Title: PER38 – Peroxidase 38, Arabidopsis thaliana

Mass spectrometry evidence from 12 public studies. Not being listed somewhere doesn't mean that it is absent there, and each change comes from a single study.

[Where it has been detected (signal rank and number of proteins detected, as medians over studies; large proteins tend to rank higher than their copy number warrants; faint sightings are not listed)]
* root [no. 2100 of 4800 (5 studies, 230 to 3800)]
* whole plant [no. 2700 of 4600 (3 studies, 1800 to 3300)]
* seedling [no. 3000 of 5500 (2 studies, 2900 to 3100)]

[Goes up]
* G. diazotrophicus PAL5 volatiles (21 days) vs no volatiles [roots of Arabidopsis thaliana seedlings]: 2.1x (n=3)
* carbon starvation vs control with carbon [Arabidopsis thaliana Col-0 plants]: quantified only in carbon starvation (n=4)

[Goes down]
* ctu2 mutant vs wild type [roots of 15-day-old Arabidopsis thaliana seedlings]: 1.6x (n=6)
* 10 mM KNO3 vs 1 mM KNO3, in Col-0 wild type [roots of 11-day-old Arabidopsis thaliana seedlings]: quantified only in Col-0 1 mM (n=4)